**Uncharacterized protein (SAUSA300_0331) in Staphylococcus aureus**

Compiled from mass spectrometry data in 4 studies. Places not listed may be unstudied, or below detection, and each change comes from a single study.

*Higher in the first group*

• cells of Staphylococcus aureus USA300 LAC grown in TSB; 6 h vs 3 h of growth: 15x (n=4)
• cells of Staphylococcus aureus USA300 LAC grown in TSB; 16 h vs 3 h of growth: 10x (n=4)
• secreted proteins from Staphylococcus aureus USA300 LAC cultures grown in TSB; 16 h vs 3 h of growth: quantified only in 16 h (n=4)

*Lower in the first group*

• Staphylococcus aureus USA300 LAC wild-type cells grown in TSB; 500 µM 2,2-dipyridyl (6 h) vs untreated: 2.2x (n=3)
• Staphylococcus aureus USA300 Lac (JE2) cells; 6 µM L15 (5 h) vs DMSO: 34x (n=4)
• Staphylococcus aureus JE2 (MRSA) cultures grown on agar; growth on bovine serum vs growth on BHI: 6.4x (n=5)
• Staphylococcus aureus JE2 (MRSA) cultures grown on agar; growth in milk vs growth on BHI: 6.6x (n=5)